== TG 18:1_20:3_20:4 ==

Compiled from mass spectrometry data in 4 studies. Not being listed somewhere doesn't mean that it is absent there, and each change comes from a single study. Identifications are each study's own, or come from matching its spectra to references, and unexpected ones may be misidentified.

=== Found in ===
• dedifferentiated liposarcoma cells (Homo sapiens)  1 study
• U2OS cells (Homo sapiens)  1 study
• testis (Mus musculus)  1 study
• bone marrow-derived macrophages (Mus musculus)  1 study

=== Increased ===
• LPS plus IFNγ vs untreated [bone marrow-derived macrophages from mice]: 2.6× (n=4)
• dimerizer (8 h) vs untreated [human U2OS osteosarcoma cells expressing Dmr-PERK]: 1.6× (n=3)
• dimerizer (24 h) vs untreated [human U2OS osteosarcoma cells expressing Dmr-PERK]: 2.8× (n=3)